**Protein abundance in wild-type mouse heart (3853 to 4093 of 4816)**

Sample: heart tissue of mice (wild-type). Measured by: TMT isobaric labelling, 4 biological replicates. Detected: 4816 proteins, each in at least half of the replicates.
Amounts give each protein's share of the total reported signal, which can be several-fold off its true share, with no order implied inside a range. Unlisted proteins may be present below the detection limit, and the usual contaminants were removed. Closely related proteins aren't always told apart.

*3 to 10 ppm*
- Abca9 (ATP-binding cassette sub-family A member 9)
- Acsl5 (Long-chain-fatty-acid--CoA ligase 5)
- Alpk3 (Alpha-protein kinase 3)
- Amy1 (Alpha-amylase 1)
- Angptl2 (Angiopoietin-related protein 2)
- Ankrd17 (Ankyrin repeat domain-containing protein 17)
- Apoc4 (Apolipoprotein C-IV)
- Arglu1 (Arginine and glutamate-rich protein 1)
- Atcay (Caytaxin)
- Atp13a1 (Endoplasmic reticulum transmembrane helix translocase)
- C1qb (Complement C1q subcomponent subunit B)
- C1ra/C1rb (Complement C1r-A subcomponent)
- Ca8 (Carbonic anhydrase-related protein)
- Casp6 (Caspase-6)
- Ccdc43 (Coiled-coil domain-containing protein 43)
- Cdc42ep1 (Cdc42 effector protein 1)
- Cdc42ep4 (Cdc42 effector protein 4)
- Chmp6 (Charged multivesicular body protein 6)
- Chmp7 (Charged multivesicular body protein 7)
- Cnot1 (CCR4-NOT transcription complex subunit 1)
- Coasy (Bifunctional coenzyme A synthase)
- Creld2 (Protein disulfide isomerase Creld2)
- Ctps2 (CTP synthase 2)
- D2hgdh (D-2-hydroxyglutarate dehydrogenase, mitochondrial)
- Dab2ip (Disabled homolog 2-interacting protein)
- Dctpp1 (dCTP pyrophosphatase 1)
- Ddrgk1 (DDRGK domain-containing protein 1)
- Eef2k (Eukaryotic elongation factor 2 kinase)
- Eogt (EGF domain-specific O-linked N-acetylglucosamine transferase)
- Exoc5 (Exocyst complex component 5)
- Exosc8 (Exosome complex component RRP43)
- Fcn1 (Ficolin-1)
- Fibp (Acidic fibroblast growth factor intracellular-binding protein)
- Fkbp15 (FK506-binding protein 15)
- Fmr1 (Fragile X messenger ribonucleoprotein 1)
- Focad (Focadhesin)
- Gak (Cyclin-G-associated kinase)
- Gnl3 (Guanine nucleotide-binding protein-like 3)
- Gopc (Golgi-associated PDZ and coiled-coil motif-containing protein)
- Grk2 (Beta-adrenergic receptor kinase 1)
- Gstm4 (Glutathione S-transferase Mu 4)
- Gtf3c6 (General transcription factor 3C polypeptide 6)
- Hacd1 (Very-long-chain (3R)-3-hydroxyacyl-CoA dehydratase 1)
- Hsdl1 (Inactive hydroxysteroid dehydrogenase-like protein 1)
- Ifit1 (Antiviral innate immune response effector IFIT1)
- Igkv5-39 (Immunoglobulin kappa variable 5-39)
- Ilvbl (2-hydroxyacyl-CoA lyase 2)
- Inmt (Indolethylamine N-methyltransferase)
- Inpp5k (Inositol polyphosphate 5-phosphatase K)
- Isyna1 (Inositol-3-phosphate synthase 1)
- Itfg1 (T-cell immunomodulatory protein)
- Itga9 (Integrin alpha-9)
- Jagn1 (Protein jagunal homolog 1)
- Khk (Ketohexokinase)
- Lamtor3 (Ragulator complex protein LAMTOR3)
- Larp1 (La-related protein 1)
- Ltf (Lactotransferrin)
- Mad1l1 (Mitotic spindle assembly checkpoint protein MAD1)
- Map3k5 (Mitogen-activated protein kinase kinase kinase 5)
- Mapk8ip3 (C-Jun-amino-terminal kinase-interacting protein 3)
- Mrto4 (mRNA turnover protein 4 homolog)
- Ncald (Neurocalcin-delta)
- Ncbp2 (Nuclear cap-binding protein subunit 2)
- Nolc1 (Nucleolar and coiled-body phosphoprotein 1)
- Nudcd2 (NudC domain-containing protein 2)
- Ocrl (Inositol polyphosphate 5-phosphatase OCRL)
- Osbpl8 (Oxysterol-binding protein-related protein 8)
- P01645 (Ig kappa chain V-V region HP 93G7)
- Pald1 (Paladin)
- Pde1b (Dual specificity calcium/calmodulin-dependent 3',5'-cyclic nucleotide phosphodiesterase 1B)
- Pde3a (cGMP-inhibited 3',5'-cyclic phosphodiesterase 3A)
- Pgm2l1 (Glucose 1,6-bisphosphate synthase)
- Phkg2 (Phosphorylase b kinase gamma catalytic chain, liver/testis isoform)
- Phldb1 (Pleckstrin homology-like domain family B member 1)
- Pip5k1c (Phosphatidylinositol 4-phosphate 5-kinase type-1 gamma)
- Plrg1 (Pleiotropic regulator 1)
- Polb (DNA polymerase beta)
- Polr2b (DNA-directed RNA polymerase II subunit RPB2)
- Ppp1r14b (Protein phosphatase 1 regulatory subunit 14B)
- Ppp1r21 (Protein phosphatase 1 regulatory subunit 21)
- Ppp1r3d (Protein phosphatase 1 regulatory subunit)
- Ppp1r8 (Nuclear inhibitor of protein phosphatase 1)
- Ppp4r3a (Serine/threonine-protein phosphatase 4 regulatory subunit 3A)
- Praf2 (PRA1 family protein 2)
- Ptpn6 (Tyrosine-protein phosphatase non-receptor type 6)
- Pycr2 (Pyrroline-5-carboxylate reductase 2)
- Q9CWB7 (Glutaredoxin-like protein C5orf63 homolog)
- Ranbp9 (Ran-binding protein 9)
- Rbm12 (RNA-binding protein 12)
- Rbm20 (RNA-binding protein 20)
- Ric8a (Chaperone Ric-8A)
- Rimoc1 (RAB7A-interacting MON1-CCZ1 complex subunit 1)
- Rraga/Rragb (Ras-related GTP-binding protein A)
- Rragd (Ras-related GTP-binding protein D)
- Rufy1 (RUN and FYVE domain-containing protein 1)
- Sf3b4 (Splicing factor 3B subunit 4)
- Sf3b5 (Splicing factor 3B subunit 5)
- Sirpa (Tyrosine-protein phosphatase non-receptor type substrate 1)
- Slc25a10 (Mitochondrial dicarboxylate carrier)
- Slc4a4 (Electrogenic sodium bicarbonate cotransporter 1)
- Smchd1 (Structural maintenance of chromosomes flexible hinge domain-containing protein 1)
- Sspn (Sarcospan)
- Stk3 (Serine/threonine-protein kinase 3)
- Taok3 (Serine/threonine-protein kinase TAO3)
- Tbc1d9b (TBC1 domain family member 9B)
- Tbx20 (T-box transcription factor TBX20)
- Tep1 (Telomerase protein component 1)
- Thsd7a (Thrombospondin type-1 domain-containing protein 7A)
- Tkfc (Triokinase/FMN cyclase)
- Tmed3 (Transmembrane emp24 domain-containing protein 3)
- Tns2 (Tensin-2)
- Trip12 (E3 ubiquitin-protein ligase TRIP12)
- Tspan2 (Tetraspanin-2)
- Tspan9 (Tetraspanin-9)
- Tsr2 (Pre-rRNA-processing protein TSR2 homolog)
- Tubgcp3 (Gamma-tubulin complex component 3)
- Ubap2 (Ubiquitin-associated protein 2)
- Ube4a (Ubiquitin conjugation factor E4 A)
- Ube4b (Ubiquitin conjugation factor E4 B)
- Uprt (Uracil phosphoribosyltransferase homolog)
- Usp2 (Ubiquitin carboxyl-terminal hydrolase 2)
- Vamp8 (Vesicle-associated membrane protein 8)
- Vgf (Neurosecretory protein VGF)
- Vps53 (Vacuolar protein sorting-associated protein 53 homolog)
- Vrk1 (Serine/threonine-protein kinase VRK1)
- Wdr5 (WD repeat-containing protein 5)
- Wnk1 (Serine/threonine-protein kinase WNK1)
- Zc3hc1 (Zinc finger C3HC-type protein 1)
- Zfr (Zinc finger RNA-binding protein)
- Znf512 (Zinc finger protein 512)
- Znf622 (Cytoplasmic 60S subunit biogenesis factor ZNF622)

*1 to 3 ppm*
- Abcc1 (Multidrug resistance-associated protein 1)
- Abhd6 (Monoacylglycerol lipase ABHD6)
- Acbd6 (Acyl-CoA-binding domain-containing protein 6)
- Actg2 (Actin, gamma 2, smooth muscle, enteric)
- Adgre5 (Adhesion G protein-coupled receptor E5)
- Ankrd44 (Serine/threonine-protein phosphatase 6 regulatory ankyrin repeat subunit B)
- Ap1s2 (AP-1 complex subunit sigma-2)
- Atp6ap1 (V-type proton ATPase subunit S1)
- Bloc1s3 (Biogenesis of lysosome-related organelles complex 1 subunit 3)
- Bloc1s5 (Biogenesis of lysosome-related organelles complex 1 subunit 5)
- Bud31 (Protein BUD31 homolog)
- Ccn1 (CCN family member 1)
- Ccz1 (Vacuolar fusion protein CCZ1 homolog)
- Cd180 (CD180 antigen)
- Cd2ap (CD2-associated protein)
- Cdc16 (Cell division cycle protein 16 homolog)
- Cfhr1 (Complement factor H-related 1)
- Cog6 (Conserved oligomeric Golgi complex subunit 6)
- Cox10 (Protoheme IX farnesyltransferase, mitochondrial)
- Crlf3 (Cytokine receptor-like factor 3)
- Ddo (D-aspartate oxidase)
- Ddx39a (ATP-dependent RNA helicase DDX39A)
- Dhx30 (ATP-dependent RNA helicase DHX30)
- Dtnbp1 (Dysbindin)
- Dynlt1 (Dynein light chain Tctex-type 1)
- Elmo2 (Engulfment and cell motility protein 2)
- Endod1 (Endonuclease domain-containing 1 protein)
- Eps8 (Epidermal growth factor receptor kinase substrate 8)
- Evl (Ena/VASP-like protein)
- F5 (Coagulation factor V)
- F7 (Coagulation factor VII)
- Fam120c (Constitutive coactivator of PPAR-gamma-like protein 2)
- Fbxo4 (F-box only protein 4)
- Fhit (Bis(5'-adenosyl)-triphosphatase)
- Folr2 (Folate receptor beta)
- Fv1 (Friend virus susceptibility protein 1)
- Fyttd1 (UAP56-interacting factor)
- Gad1 (Glutamate decarboxylase 1)
- Galnt2 (Polypeptide N-acetylgalactosaminyltransferase 2)
- Gatd1 (Glutamine amidotransferase-like class 1 domain-containing protein 1)
- Gp1bb (Platelet glycoprotein Ib beta chain)
- Gucy1a1 (Guanylate cyclase soluble subunit alpha-1)
- Hbb-y (Hemoglobin subunit epsilon-Y2)
- Hdac1 (Histone deacetylase 1)
- Hdac6 (Protein deacetylase HDAC6)
- Hsd17b7 (3-keto-steroid reductase/17-beta-hydroxysteroid dehydrogenase 7)
- Ifit2 (Interferon-induced protein with tetratricopeptide repeats 2)
- Il16 (Pro-interleukin-16)
- Itgam (Integrin alpha-M)
- Kpna2 (Importin subunit alpha-1)
- Magt1 (Dolichyl-diphosphooligosaccharide--protein glycosyltransferase subunit MAGT1)
- Mmp2 (72 kDa type IV collagenase)
- Mrm1 (rRNA methyltransferase 1, mitochondrial)
- Mrm2 (rRNA methyltransferase 2, mitochondrial)
- Mtrfr (Mitochondrial translation release factor in rescue)
- Myl7 (Myosin regulatory light chain 2, atrial isoform)
- Myo6 (Unconventional myosin-VI)
- Ncan (Neurocan core protein)
- Ndufaf6 (NADH dehydrogenase (ubiquinone) complex I, assembly factor 6)
- Nos3 (Nitric oxide synthase 3)
- Nrxn1/Nrxn3 (Neurexin-1)
- Nup88 (Nuclear pore complex protein Nup88)
- Ogfr (Opioid growth factor receptor)
- Pde12 (2',5'-phosphodiesterase 12)
- Pde1c (Dual specificity calcium/calmodulin-dependent 3',5'-cyclic nucleotide phosphodiesterase 1C)
- Pepd (Xaa-Pro dipeptidase)
- Pgs1 (CDP-diacylglycerol--glycerol-3-phosphate 3-phosphatidyltransferase, mitochondrial)
- Pnkd (Probable thioesterase PNKD)
- Polr1c (DNA-directed RNA polymerases I and III subunit RPAC1)
- Ppm1h (Protein phosphatase 1H)
- Ppp2r3d (Serine/threonine-protein phosphatase 2A regulatory subunit B'' subunit delta)
- Ppp6r1 (Serine/threonine-protein phosphatase 6 regulatory subunit 1)
- Prorp (Mitochondrial ribonuclease P catalytic subunit)
- Prps2 (Ribose-phosphate pyrophosphokinase 2)
- Rab27b (Ras-related protein Rab-27B)
- Rabgap1l (Rab GTPase-activating protein 1-like)
- Rad21 (Double-strand-break repair protein rad21 homolog)
- Rasa3 (Ras GTPase-activating protein 3)
- Rcan1 (Calcipressin-1)
- Rgl2 (Ral guanine nucleotide dissociation stimulator-like 2)
- Rnps1 (RNA-binding protein with serine-rich domain 1)
- Rp2 (Protein XRP2)
- Rph3a (Rabphilin-3A)
- Rxra/Rxrg/Rxrb (Retinoic acid receptor RXR-alpha)
- Scg5 (Neuroendocrine protein 7B2)
- Sec61b (Protein transport protein Sec61 subunit beta)
- Sec63 (Translocation protein SEC63 homolog)
- Sgip1 (SH3-containing GRB2-like protein 3-interacting protein 1)
- Slc38a3 (Sodium-coupled neutral amino acid transporter 3)
- Slc4a3 (Anion exchange protein 3)
- Snx8 (Sorting nexin-8)
- Sptbn4 (Spectrin beta chain)
- Steap3 (Metalloreductase STEAP3)
- Syt2 (Synaptotagmin-2)
- Tab1 (TGF-beta-activated kinase 1 and MAP3K7-binding protein 1)
- Tapbp (Tapasin)
- Tdrd3 (Tudor domain-containing protein 3)
- Tlr7 (Toll-like receptor 7)
- Tmem30a (Cell cycle control protein 50A)
- Trabd (TraB domain-containing protein)
- Uckl1 (Uridine-cytidine kinase-like 1)
- Vma22 (Vacuolar ATPase assembly protein VMA22)
- Vti1a (Vesicle transport through interaction with t-SNAREs homolog 1A)
- Washc2 (WASH complex subunit 2)
- Wdr18 (WD repeat-containing protein 18)
- Wdr26 (WD repeat-containing protein 26)
- Wdr41 (WD repeat-containing protein 41)
- Wdr82 (WD repeat-containing protein 82)
- Xpo7 (Exportin-7)
- Zw10 (Centromere/kinetochore protein zw10 homolog)